**PKP4 Plakophilin 4 in Sus scrofa [F1RPT5]**

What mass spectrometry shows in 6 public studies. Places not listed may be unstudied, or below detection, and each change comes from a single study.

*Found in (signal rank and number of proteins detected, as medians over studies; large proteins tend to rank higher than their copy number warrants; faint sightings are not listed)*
  caudate nucleus  rank 1100 of 5100 (1 study)
  cerebral cortex  rank 1800 of 4600 (1 study)
  anterior pituitary cells  rank 2100 of 6400 (1 study)
  pancreatic ductal organoids  rank 3200 of 8300 (1 study)
  kidney  rank 2100 of 3300 (1 study)
  pancreas  rank 3100 of 6500 (2 studies, 2500 to 3800)